**Human monocyte-derived macrophages: M2a (M-CSF, IL-4/IL-13) versus M1 (GM-CSF, LPS/IFN-γ) proteome**

Macrophages were grown from blood CD14-positive monocytes of the same donors. One set was matured with M-CSF and polarized with IL-4 and IL-13 (M2a), and the other was matured with GM-CSF and stimulated with LPS and interferon-gamma (M1). IL-4 and IL-13 signal through STAT6 to drive an alternatively activated, tissue-repair phenotype. LPS and interferon-gamma instead drive a proinflammatory, antimicrobial state.

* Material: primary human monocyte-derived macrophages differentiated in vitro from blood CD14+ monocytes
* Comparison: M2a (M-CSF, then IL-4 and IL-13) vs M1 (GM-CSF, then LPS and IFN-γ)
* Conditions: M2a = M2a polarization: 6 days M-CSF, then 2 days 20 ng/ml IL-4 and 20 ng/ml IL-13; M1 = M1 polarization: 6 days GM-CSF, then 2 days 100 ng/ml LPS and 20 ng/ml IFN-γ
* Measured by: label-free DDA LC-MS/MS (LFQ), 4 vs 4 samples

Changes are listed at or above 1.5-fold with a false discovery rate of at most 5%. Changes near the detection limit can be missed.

Of 2707 proteins compared, 109 were higher and 180 lower in “M2a” than in “M1”.

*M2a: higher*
* FUCA1, Tissue alpha-L-fucosidase [P04066] — 330-fold, 3/3 agree
* STAB1, Stabilin-1 [Q9NY15] — 280-fold, 2/2 agree
* ALOX15, Polyunsaturated fatty acid lipoxygenase ALOX15 [P16050] — 110-fold, 4/4 agree
* CD14, Monocyte differentiation antigen CD14 [P08571] — 61-fold, 4/4 agree
* NPL, N-acetylneuraminate lyase [Q9BXD5] — 41-fold, 4/4 agree
* ARSB, Arylsulfatase B [P15848] — 20-fold, 3/3 agree
* RNASET2, Ribonuclease T2 [O00584] — 20-fold, 2/2 agree
* FCHO2, F-BAR domain only protein 2 [Q0JRZ9] — 14-fold, 3/3 agree
* WDR81, WD repeat-containing protein 81 [Q562E7] — 14-fold, 3/3 agree
* FCGRT, IgG receptor FcRn large subunit p51 [P55899] — 13-fold, 4/4 agree
* HMOX1, Heme oxygenase 1 [P09601] — 11-fold, 4/4 agree
* F13A1, Coagulation factor XIII A chain [P00488] — 11-fold, 4/4 agree
* SERPINB2, Plasminogen activator inhibitor 2 [P05120] — 9.7-fold, 3/3 agree
* C1QC, Complement C1q subcomponent subunit C [P02747] — 7.3-fold, 2/2 agree
* HEXB, Beta-hexosaminidase subunit beta [P07686] — 7.1-fold, 4/4 agree
* CTSC, Dipeptidyl peptidase 1 [P53634] — 6.6-fold, 4/4 agree
* HEXA, Beta-hexosaminidase subunit alpha [P06865] — 6.4-fold, 4/4 agree
* CD200R1, Cell surface glycoprotein CD200 receptor 1 [Q8TD46] — 6.3-fold, 2/2 agree
* CRYL1, Lambda-crystallin homolog [Q9Y2S2] — 6.2-fold, 3/3 agree
* MSR1, Macrophage scavenger receptor types I and II [P21757] — 6.1-fold, 4/4 agree
* BLVRB, Flavin reductase (NADPH) [P30043] — 5.5-fold, 4/4 agree
* LGMN, Legumain [Q99538] — 5.4-fold, 4/4 agree
* NLN, Neurolysin, mitochondrial [Q9BYT8] — 5.2-fold, 4/4 agree
* DAB2, Disabled homolog 2 [P98082] — 5.1-fold, 4/4 agree
* MAOA, Amine oxidase [flavin-containing] A [P21397] — 5.1-fold, 4/4 agree
* ALDH1A1, Aldehyde dehydrogenase 1A1 [P00352] — 4.9-fold, 4/4 agree
* SEMA4A, Semaphorin-4A [Q9H3S1] — 4.7-fold, 4/4 agree
* MAN2B1, Lysosomal alpha-mannosidase [O00754] — 4.7-fold, 4/4 agree
* PREX1, Phosphatidylinositol 3,4,5-trisphosphate-dependent Rac exchanger 1 protein [Q8TCU6] — 4.7-fold, 4/4 agree
* CD36, Platelet glycoprotein 4 [P16671] — 4.7-fold, 4/4 agree
* GLUL, Glutamine synthetase [P15104] — 4.4-fold, 4/4 agree
* ARHGAP4, Rho GTPase-activating protein 4 [P98171] — 4.4-fold, 4/4 agree
* FAH, Fumarylacetoacetase [P16930] — 4.2-fold, 4/4 agree
* NAPRT, Nicotinate phosphoribosyltransferase [Q6XQN6] — 4.2-fold, 4/4 agree
* RENBP, N-acylglucosamine 2-epimerase [P51606] — 4-fold, 4/4 agree
* NAGA, Alpha-N-acetylgalactosaminidase [P17050] — 4-fold, 4/4 agree
* PCBD1, Pterin-4-alpha-carbinolamine dehydratase [P61457] — 3.9-fold, 2/2 agree
* SGPL1, Sphingosine-1-phosphate lyase 1 [O95470] — 3.9-fold, 4/4 agree
* CD180, CD180 antigen [Q99467] — 3.7-fold, 4/4 agree
* CTSA, Lysosomal protective protein [P10619] — 3.6-fold, 4/4 agree
* GNPDA1, Glucosamine-6-phosphate deaminase 1 [P46926] — 3.6-fold, 4/4 agree
* ANXA4, Annexin A4 [P09525] — 3.6-fold, 4/4 agree
* UAP1L1, UDP-N-acetylhexosamine pyrophosphorylase-like protein 1 [Q3KQV9] — 3.5-fold, 4/4 agree
* TPD52L2, Tumor protein D54 [O43399] — 3.4-fold, 4/4 agree
* NCF4, Neutrophil cytosol factor 4 [Q15080] — 3.4-fold, 4/4 agree
* AP2A2, AP-2 complex subunit alpha-2 [O94973] — 3.3-fold, 4/4 agree
* CTSB, Cathepsin B [P07858] — 3.3-fold, 4/4 agree
* ADH5, Alcohol dehydrogenase class-3 [P11766] — 3.2-fold, 4/4 agree
* MRC1, Macrophage mannose receptor 1 [P22897] — 3.2-fold, 4/4 agree
* APBB1IP, Amyloid beta A4 precursor protein-binding family B member 1-interacting protein [Q7Z5R6] — 3.2-fold, 4/4 agree
* FTL, Ferritin light chain [P02792] — 3.1-fold, 4/4 agree
* HNMT, Histamine N-methyltransferase [P50135] — 3.1-fold, 4/4 agree
* AHCY, Adenosylhomocysteinase [P23526] — 3.1-fold, 4/4 agree
* MPP1, 55 kDa erythrocyte membrane protein [Q00013] — 3.1-fold, 4/4 agree
* PYGL, Glycogen phosphorylase, liver form [P06737] — 3-fold, 4/4 agree
* SNX6, Sorting nexin-6 [Q9UNH7] — 3-fold, 4/4 agree
* SNX2, Sorting nexin-2 [O60749] — 2.9-fold, 4/4 agree
* TGM2, Protein-glutamine gamma-glutamyltransferase 2 [P21980] — 2.9-fold, 4/4 agree
* CPVL, Probable serine carboxypeptidase CPVL [Q9H3G5] — 2.9-fold, 4/4 agree
* PPT1, Palmitoyl-protein thioesterase 1 [P50897] — 2.9-fold, 4/4 agree
* ITGAV, Integrin alpha-V [P06756] — 2.8-fold, 4/4 agree
* HEBP1, Heme-binding protein 1 [Q9NRV9] — 2.8-fold, 4/4 agree
* HS1BP3, HCLS1-binding protein 3 [Q53T59] — 2.8-fold, 4/4 agree
* CTSS, Cathepsin S [P25774] — 2.8-fold, 4/4 agree
* GGA1, ADP-ribosylation factor-binding protein GGA1 [Q9UJY5] — 2.8-fold, 4/4 agree
* SNX8, Sorting nexin-8 [Q9Y5X2] — 2.7-fold, 4/4 agree
* AHCYL1, S-adenosylhomocysteine hydrolase-like protein 1 [O43865] — 2.7-fold, 4/4 agree
* PTGS1, Prostaglandin G/H synthase 1 [P23219] — 2.6-fold, 4/4 agree
* CTSZ, Cathepsin Z [Q9UBR2] — 2.5-fold, 4/4 agree
* QKI, KH domain-containing RNA-binding protein QKI [Q96PU8] — 2.5-fold, 4/4 agree
* UBE2M, NEDD8-conjugating enzyme Ubc12 [P61081] — 2.4-fold, 4/4 agree
* SERPINB6, Serpin B6 [P35237] — 2.3-fold, 4/4 agree
* AIF1, Allograft inflammatory factor 1 [P55008] — 2.3-fold, 4/4 agree
* LRRC25, Leucine-rich repeat-containing protein 25 [Q8N386] — 2.2-fold, 4/4 agree
* GMPPB, Mannose-1-phosphate guanylyltransferase catalytic subunit beta [Q9Y5P6] — 2.2-fold, 4/4 agree
* HPCAL1/HPCA, Hippocalcin-like protein 1 [P37235] — 2.2-fold, 4/4 agree

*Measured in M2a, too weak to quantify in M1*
* QPRT, Nicotinate-nucleotide pyrophosphorylase [carboxylating] [Q15274] — 4/4 replicates
* RNASE6, Ribonuclease K6 [Q93091] — 4/4 replicates
* SYPL1, Synaptophysin-like protein 1 [Q16563] — 4/4 replicates
* TGFBI, Transforming growth factor-beta-induced protein ig-h3 [Q15582] — 4/4 replicates
* FCGR3A/FCGR3B, Low affinity immunoglobulin gamma Fc region receptor III-A [P08637] — 4/4 replicates
* RNASE1, Ribonuclease pancreatic [P07998] — 4/4 replicates
* LACC1, Purine nucleoside phosphorylase LACC1 [Q8IV20] — 4/4 replicates
* PLXDC2, Plexin domain-containing protein 2 [Q6UX71] — 4/4 replicates
* EMB, Embigin [Q6PCB8] — 4/4 replicates
* CLEC10A, C-type lectin domain family 10 member A [Q8IUN9] — 4/4 replicates
* THBD, Thrombomodulin [P07204] — 4/4 replicates
* GALE, UDP-glucose 4-epimerase [Q14376] — 4/4 replicates
* APPL2, DCC-interacting protein 13-beta [Q8NEU8] — 4/4 replicates
* LILRB5, Leukocyte immunoglobulin-like receptor subfamily B member 5 [O75023] — 4/4 replicates
* GRAMD4, GRAM domain-containing protein 4 [Q6IC98] — 4/4 replicates
* ADAP2, Arf-GAP with dual PH domain-containing protein 2 [Q9NPF8] — 4/4 replicates
* EEPD1, Endonuclease/exonuclease/phosphatase family domain-containing protein 1 [Q7L9B9] — 4/4 replicates
* PARP1, Poly [ADP-ribose] polymerase 1 [P09874] — 4/4 replicates
* MIX23, Protein MIX23 [Q4VC31] — 4/4 replicates
* GAS7, Growth arrest-specific protein 7 [O60861] — 4/4 replicates
* AMDHD2, N-acetylglucosamine-6-phosphate deacetylase [Q9Y303] — 4/4 replicates
* TRIM47, E3 ubiquitin-protein ligase TRIM47 [Q96LD4] — 4/4 replicates
* ARHGAP26, Rho GTPase-activating protein 26 [Q9UNA1] — 4/4 replicates
* ADI1, Acireductone dioxygenase [Q9BV57] — 4/4 replicates
* VPS28, Vacuolar protein sorting-associated protein 28 homolog [Q9UK41] — 4/4 replicates
* NFXL1, NF-X1-type zinc finger protein NFXL1 [Q6ZNB6] — 4/4 replicates
* ALDH7A1, Alpha-aminoadipic semialdehyde dehydrogenase [P49419] — 4/4 replicates
* VSIG4, V-set and immunoglobulin domain-containing protein 4 [Q9Y279] — 4/4 replicates
* BAIAP2, BAR/IMD domain-containing adapter protein 2 [Q9UQB8] — 4/4 replicates
* SHMT1, Serine hydroxymethyltransferase, cytosolic [P34896] — 4/4 replicates
* CD163L1, Scavenger receptor cysteine-rich type 1 protein M160 [Q9NR16] — 4/4 replicates
* PTGFRN, Prostaglandin F2 receptor negative regulator [Q9P2B2] — 4/4 replicates
* TBC1D23, TBC1 domain family member 23 [Q9NUY8] — 4/4 replicates

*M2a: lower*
* IDO1, Indoleamine 2,3-dioxygenase 1 [P14902] — 580-fold, 2/2 agree
* IFIT3, Interferon-induced protein with tetratricopeptide repeats 3 [O14879] — 200-fold, 3/3 agree
* OAS3, 2'-5'-oligoadenylate synthase 3 [Q9Y6K5] — 120-fold, 4/4 agree
* MX1, Interferon-induced GTP-binding protein Mx1 [P20591] — 100-fold, 4/4 agree
* VWA8, von Willebrand factor A domain-containing protein 8 [A3KMH1] — 84-fold, 2/2 agree
* MX2, Interferon-induced GTP-binding protein Mx2 [P20592] — 80-fold, 4/4 agree
* IFIT1, Antiviral innate immune response effector IFIT1 [P09914] — 57-fold, 3/3 agree
* CD274, Programmed cell death 1 ligand 1 [Q9NZQ7] — 51-fold, 3/3 agree
* IFIT2, Interferon-induced protein with tetratricopeptide repeats 2 [P09913] — 38-fold, 3/3 agree
* SLFN5, Schlafen family member 5 [Q08AF3] — 34-fold, 2/2 agree
* ISG15, Ubiquitin-like protein ISG15 [P05161] — 32-fold, 4/4 agree
* CRYBG1, Beta/gamma crystallin domain-containing protein 1 [Q9Y4K1] — 32-fold, 4/4 agree
* APOL2, Apolipoprotein L2 [Q9BQE5] — 28-fold, 4/4 agree
* NUB1, NEDD8 ultimate buster 1 [Q9Y5A7] — 28-fold, 4/4 agree
* SLC27A3, Long-chain fatty acid transport protein 3 [Q5K4L6] — 23-fold, 4/4 agree
* NFKB2, Nuclear factor NF-kappa-B p100 subunit [Q00653] — 21-fold, 4/4 agree
* CD40, Tumor necrosis factor receptor superfamily member 5 [P25942] — 19-fold, 4/4 agree
* GBP1, Guanylate-binding protein 1 [P32455] — 18-fold, 4/4 agree
* SPN, Leukosialin [P16150] — 17-fold, 4/4 agree
* SLC25A12, Electrogenic aspartate/glutamate antiporter SLC25A12, mitochondrial [O75746] — 14-fold, 2/2 agree
* TAP2, Antigen peptide transporter 2 [Q03519] — 13-fold, 4/4 agree
* NMES1, Normal mucosa of esophagus-specific gene 1 protein [Q9C002] — 12-fold, 4/4 agree
* RCN1, Reticulocalbin-1 [Q15293] — 12-fold, 4/4 agree
* RIGI, Antiviral innate immune response receptor RIG-I [O95786] — 12-fold, 3/3 agree
* PNPLA6, Patatin-like phospholipase domain-containing protein 6 [Q8IY17] — 12-fold, 4/4 agree
* TAP1, Antigen peptide transporter 1 [Q03518] — 10-fold, 4/4 agree
* TOR1B, Torsin-1B [O14657] — 10-fold, 3/3 agree
* STX11, Syntaxin-11 [O75558] — 10-fold, 4/4 agree
* SLC1A4, Neutral amino acid transporter A [P43007] — 9.6-fold, 2/2 agree
* PML, Protein PML [P29590] — 9.6-fold, 4/4 agree
* PARP9, Protein mono-ADP-ribosyltransferase PARP9 [Q8IXQ6] — 9.3-fold, 4/4 agree
* GLS, Glutaminase kidney isoform, mitochondrial [O94925] — 9.2-fold, 4/4 agree
* KMO, Kynurenine 3-monooxygenase [O15229] — 8.8-fold, 4/4 agree
* GALNT7, N-acetylgalactosaminyltransferase 7 [Q86SF2] — 8.8-fold, 3/3 agree
* NES, Nestin [P48681] — 8.1-fold, 3/3 agree
* OAS2, 2'-5'-oligoadenylate synthase 2 [P29728] — 7.8-fold, 4/4 agree
* SLC15A3, Solute carrier family 15 member 3 [Q8IY34] — 7.2-fold, 4/4 agree
* RRP12, RRP12-like protein [Q5JTH9] — 7.1-fold, 2/2 agree
* CHI3L1, Chitinase-3-like protein 1 [P36222] — 7-fold, 3/3 agree
* AKAP13, A-kinase anchor protein 13 [Q12802] — 6.7-fold, 3/3 agree
* WARS1, Tryptophan--tRNA ligase, cytoplasmic [P23381] — 6.5-fold, 4/4 agree
* CD48, CD48 antigen [P09326] — 6.4-fold, 4/4 agree
* FBP1, Fructose-1,6-bisphosphatase 1 [P09467] — 6.3-fold, 4/4 agree
* NIBAN1, Protein Niban 1 [Q9BZQ8] — 6.1-fold, 4/4 agree
* PLAUR, Urokinase plasminogen activator surface receptor [Q03405] — 6.1-fold, 4/4 agree
* TAPBP, Tapasin [O15533] — 6-fold, 4/4 agree
* CES1, Liver carboxylesterase 1 [P23141] — 6-fold, 4/4 agree
* SLC30A1, Proton-coupled zinc antiporter SLC30A1 [Q9Y6M5] — 5.7-fold, 4/4 agree
* NRP2, Neuropilin-2 [O60462] — 5.6-fold, 3/3 agree
* GBP2, Guanylate-binding protein 2 [P32456] — 5.5-fold, 4/4 agree
* PNPT1, Polyribonucleotide nucleotidyltransferase 1, mitochondrial [Q8TCS8] — 5.5-fold, 4/4 agree
* TNFAIP2, Tumor necrosis factor alpha-induced protein 2 [Q03169] — 5.5-fold, 4/4 agree
* SOD2, Superoxide dismutase [Mn], mitochondrial [P04179] — 5.5-fold, 4/4 agree
* ITGAL, Integrin alpha-L [P20701] — 5.4-fold, 4/4 agree
* TRAF1, TNF receptor-associated factor 1 [Q13077] — 5.3-fold, 3/3 agree
* DTX3L, E3 ubiquitin-protein ligase DTX3L [Q8TDB6] — 5.2-fold, 4/4 agree
* TSFM, Elongation factor Ts, mitochondrial [P43897] — 5.1-fold, 3/3 agree
* HLA-A, HLA class I histocompatibility antigen, A alpha chain [P04439] — 5.1-fold, 4/4 agree
* ACSL1, Long-chain-fatty-acid--CoA ligase 1 [P33121] — 5-fold, 4/4 agree
* PTPN1, Tyrosine-protein phosphatase non-receptor type 1 [P18031] — 4.9-fold, 4/4 agree
* HLA-C, HLA class I histocompatibility antigen, C alpha chain [P10321] — 4.8-fold, 4/4 agree
* NECTIN2, Nectin-2 [Q92692] — 4.7-fold, 3/3 agree
* ICAM1, Intercellular adhesion molecule 1 [P05362] — 4.5-fold, 4/4 agree
* RFTN1, Raftlin [Q14699] — 4.5-fold, 4/4 agree
* TMBIM1, Protein lifeguard 3 [Q969X1] — 4.5-fold, 2/2 agree
* DHCR24, Delta(24)-sterol reductase [Q15392] — 4.4-fold, 4/4 agree
* PPP1R18, Phostensin [Q6NYC8] — 4.2-fold, 4/4 agree
* STING1, Stimulator of interferon genes protein [Q86WV6] — 4.1-fold, 4/4 agree
* MYOF, Myoferlin [Q9NZM1] — 4-fold, 4/4 agree
* BAK1, Bcl-2 homologous antagonist/killer [Q16611] — 4-fold, 3/3 agree
* RTN1, Reticulon-1 [Q16799] — 4-fold, 4/4 agree
* AIFM2, Ferroptosis suppressor protein 1 [Q9BRQ8] — 3.9-fold, 3/3 agree
* TFRC, Transferrin receptor protein 1 [P02786] — 3.8-fold, 4/4 agree
* ATP1B1, Sodium/potassium-transporting ATPase subunit beta-1 [P05026] — 3.8-fold, 4/4 agree
* EIF2AK2, Interferon-induced, double-stranded RNA-activated protein kinase [P19525] — 3.7-fold, 4/4 agree
* LILRB4, Leukocyte immunoglobulin-like receptor subfamily B member 4 [Q8NHJ6] — 3.7-fold, 4/4 agree
* SOAT1, Sterol O-acyltransferase 1 [P35610] — 3.6-fold, 4/4 agree
* STOM, Stomatin [P27105] — 3.6-fold, 4/4 agree
* LSS, Lanosterol synthase [P48449] — 3.5-fold, 4/4 agree
* MGST1, Microsomal glutathione S-transferase 1 [P10620] — 3.5-fold, 3/3 agree
* ACSL4, Long-chain-fatty-acid--CoA ligase 4 [O60488] — 3.4-fold, 4/4 agree
* MARCKSL1, MARCKS-related protein [P49006] — 3.4-fold, 3/3 agree
* RANBP2, E3 SUMO-protein ligase RanBP2 [P49792] — 3.3-fold, 4/4 agree
* ALCAM, CD166 antigen [Q13740] — 3.2-fold, 4/4 agree
* CKAP4, Cytoskeleton-associated protein 4 [Q07065] — 3.2-fold, 4/4 agree
* EBP, 3-beta-hydroxysteroid-Delta(8),Delta(7)-isomerase [Q15125] — 3.1-fold, 4/4 agree
* FUS, RNA-binding protein FUS [P35637] — 3.1-fold, 4/4 agree
* LNPK, Endoplasmic reticulum junction formation protein lunapark [Q9C0E8] — 3.1-fold, 4/4 agree
* HLA-B, HLA class I histocompatibility antigen, B alpha chain [P01889] — 3-fold, 3/3 agree
* GPD2, Glycerol-3-phosphate dehydrogenase, mitochondrial [P43304] — 3-fold, 4/4 agree
* RAB29, Ras-related protein Rab-7L1 [O14966] — 3-fold, 3/3 agree
* CLIC4, Chloride intracellular channel protein 4 [Q9Y696] — 3-fold, 4/4 agree
* LGALS9, Galectin-9 [O00182] — 2.9-fold, 4/4 agree
* GK/GK3, Glycerol kinase [P32189] — 2.9-fold, 4/4 agree
* CHP1, Calcineurin B homologous protein 1 [Q99653] — 2.8-fold, 4/4 agree
* CUL1, Cullin-1 [Q13616] — 2.8-fold, 3/3 agree
* ZC3HAV1, Zinc finger CCCH-type antiviral protein 1 [Q7Z2W4] — 2.8-fold, 4/4 agree
* ADGRE5, Adhesion G protein-coupled receptor E5 [P48960] — 2.7-fold, 4/4 agree
* CD44, CD44 antigen [P16070] — 2.7-fold, 4/4 agree
* TM9SF4, Transmembrane 9 superfamily member 4 [Q92544] — 2.6-fold, 4/4 agree
* CYP2S1, Cytochrome P450 2S1 [Q96SQ9] — 2.6-fold, 4/4 agree
* RAB12, Ras-related protein Rab-12 [Q6IQ22] — 2.6-fold, 4/4 agree
* ABHD16A, Phosphatidylserine lipase ABHD16A [O95870] — 2.6-fold, 4/4 agree
* LSP1, Lymphocyte-specific protein 1 [P33241] — 2.6-fold, 4/4 agree
* SQOR, Sulfide:quinone oxidoreductase, mitochondrial [Q9Y6N5] — 2.5-fold, 4/4 agree
* H6PD, GDH/6PGL endoplasmic bifunctional protein [O95479] — 2.5-fold, 4/4 agree
* CDS2, Phosphatidate cytidylyltransferase 2 [O95674] — 2.4-fold, 4/4 agree
* TOR4A, Torsin-4A [Q9NXH8] — 2.4-fold, 4/4 agree
* MYO1E, Unconventional myosin-Ie [Q12965] — 2.3-fold, 4/4 agree
* SMARCA5, SWI/SNF-related matrix-associated actin-dependent regulator of chromatin subfamily A member 5 [O60264] — 2.3-fold, 4/4 agree
* AGK, Acylglycerol kinase, mitochondrial [Q53H12] — 2.3-fold, 4/4 agree
* FGR, Tyrosine-protein kinase Fgr [P09769] — 2.3-fold, 4/4 agree
* MYO1G, Unconventional myosin-Ig [B0I1T2] — 2.3-fold, 4/4 agree
* STAT2, Signal transducer and activator of transcription 2 [P52630] — 2.3-fold, 4/4 agree
* SERPINH1, Serpin H1 [P50454] — 2.3-fold, 4/4 agree
* NCF1, Neutrophil cytosol factor 1 [P14598] — 2.3-fold, 4/4 agree
* GLIPR2, Golgi-associated plant pathogenesis-related protein 1 [Q9H4G4] — 2.3-fold, 4/4 agree
* VIM, Vimentin [P08670] — 2.3-fold, 4/4 agree
* DECR1, 2,4-dienoyl-CoA reductase [(3E)-enoyl-CoA-producing], mitochondrial [Q16698] — 2.2-fold, 4/4 agree
* ACTN1, Alpha-actinin-1 [P12814] — 2.2-fold, 4/4 agree
* SIRPA, Tyrosine-protein phosphatase non-receptor type substrate 1 [P78324] — 2-fold, 4/4 agree
* ESYT1, Extended synaptotagmin-1 [Q9BSJ8] — 2-fold, 4/4 agree

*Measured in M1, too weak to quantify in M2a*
* GBP5, Guanylate-binding protein 5 [Q96PP8] — 4/4 replicates
* ANKRD22, Ankyrin repeat domain-containing protein 22 [Q5VYY1] — 4/4 replicates
* CD38, ADP-ribosyl cyclase/cyclic ADP-ribose hydrolase 1 [P28907] — 4/4 replicates
* APOBEC3A/APOBEC3B, DNA dC->dU-editing enzyme APOBEC-3A [P31941] — 4/4 replicates
* SLAMF7, SLAM family member 7 [Q9NQ25] — 4/4 replicates
* NDRG2, Protein NDRG2 [Q9UN36] — 4/4 replicates
* CALHM6, Calcium homeostasis modulator protein 6 [Q5R3K3] — 4/4 replicates
* IFITM3, Interferon-induced transmembrane protein 3 [Q01628] — 4/4 replicates
* RSAD2, S-adenosylmethionine-dependent nucleotide dehydratase RSAD2 [Q8WXG1] — 4/4 replicates
* CD86, T-lymphocyte activation antigen CD86 [P42081] — 4/4 replicates
* ISG20, Interferon-stimulated gene 20 kDa protein [Q96AZ6] — 4/4 replicates
* ACOD1, Cis-aconitate decarboxylase [A6NK06] — 4/4 replicates
* ALAS1, 5-aminolevulinate synthase, non-specific, mitochondrial [P13196] — 4/4 replicates
* VAMP5, Vesicle-associated membrane protein 5 [O95183] — 4/4 replicates
* NT5C3A, Cytosolic 5'-nucleotidase 3A [Q9H0P0] — 4/4 replicates
* OASL, 2'-5'-oligoadenylate synthase-like protein [Q15646] — 4/4 replicates
* ELOVL5, Very long chain fatty acid elongase 5 [Q9NYP7] — 4/4 replicates
* FAM177A1, Protein FAM177A1 [Q8N128] — 4/4 replicates
* P2RX7, P2X purinoceptor 7 [Q99572] — 4/4 replicates
* IFIH1, Interferon-induced helicase C domain-containing protein 1 [Q9BYX4] — 4/4 replicates
* GBP4, Guanylate-binding protein 4 [Q96PP9] — 4/4 replicates
* SLAMF1, Signaling lymphocytic activation molecule [Q13291] — 4/4 replicates
* EOGT, EGF domain-specific O-linked N-acetylglucosamine transferase [Q5NDL2] — 4/4 replicates
* FAS, Tumor necrosis factor receptor superfamily member 6 [P25445] — 4/4 replicates
* APOL3, Apolipoprotein L3 [O95236] — 4/4 replicates
* TP53I11, Tumor protein p53-inducible protein 11 [O14683] — 4/4 replicates
* SP110, Sp110 nuclear body protein [Q9HB58] — 4/4 replicates
* GCH1, GTP cyclohydrolase 1 [P30793] — 4/4 replicates
* HLA-F, HLA class I histocompatibility antigen, alpha chain F [P30511] — 4/4 replicates
* RIPK2, Receptor-interacting serine/threonine-protein kinase 2 [O43353] — 4/4 replicates
* CMPK2, UMP-CMP kinase 2, mitochondrial [Q5EBM0] — 4/4 replicates
* HELZ2, 3'-5' exoribonuclease HELZ2 [Q9BYK8] — 4/4 replicates
* ATP2B4, Plasma membrane calcium-transporting ATPase 4 [P23634] — 4/4 replicates
* CEBPB, CCAAT/enhancer-binding protein beta [P17676] — 4/4 replicates
* CYP27B1, 25-hydroxyvitamin D-1 alpha hydroxylase, mitochondrial [O15528] — 4/4 replicates
* UBE2J1, Ubiquitin-conjugating enzyme E2 J1 [Q9Y385] — 4/4 replicates
* CXCL10, C-X-C motif chemokine 10 [P02778] — 4/4 replicates
* ENDOD1, Endonuclease domain-containing 1 protein [O94919] — 4/4 replicates
* TNFAIP6, Tumor necrosis factor-inducible gene 6 protein [P98066] — 4/4 replicates
* ITPRIP, Inositol 1,4,5-trisphosphate receptor-interacting protein [Q8IWB1] — 4/4 replicates
* CD83, CD83 antigen [Q01151] — 4/4 replicates
* SAMD9L, Sterile alpha motif domain-containing protein 9-like [Q8IVG5] — 4/4 replicates
* PVR, Poliovirus receptor [P15151] — 4/4 replicates
* GOLGA5, Golgin subfamily A member 5 [Q8TBA6] — 4/4 replicates
* IGSF8, Immunoglobulin superfamily member 8 [Q969P0] — 4/4 replicates
* ISYNA1, Inositol-3-phosphate synthase 1 [Q9NPH2] — 4/4 replicates
* TRIP10, Cdc42-interacting protein 4 [Q15642] — 4/4 replicates
* LRRC8C, Volume-regulated anion channel subunit LRRC8C [Q8TDW0] — 4/4 replicates
* SERPING1, Plasma protease C1 inhibitor [P05155] — 4/4 replicates
* MPZL1, Myelin protein zero-like protein 1 [O95297] — 4/4 replicates
* WFS1, Wolframin [O76024] — 4/4 replicates
* CTTN, Src substrate cortactin [Q14247] — 4/4 replicates
* ANKLE2, Ankyrin repeat and LEM domain-containing protein 2 [Q86XL3] — 4/4 replicates
* ATL1, Atlastin-1 [Q8WXF7] — 4/4 replicates
* ARHGEF11, Rho guanine nucleotide exchange factor 11 [O15085] — 4/4 replicates
* LEMD3, Inner nuclear membrane protein Man1 [Q9Y2U8] — 4/4 replicates
* MFN1, Mitofusin-1 [Q8IWA4] — 4/4 replicates
* UBL3, Ubiquitin-like protein 3 [O95164] — 4/4 replicates

M2a cells gain ALOX15, a hallmark IL-4/IL-13 target, together with the scavenger receptors STAB1 and MSR1, the dendritic-cell lectin CLEC10A and many lysosomal hydrolases. M1 cells carry interferon-stimulated proteins, IDO1, PD-L1 (CD274), CD86 and ACOD1. Since the two sides were also matured with different growth factors, part of the contrast reflects M-CSF versus GM-CSF.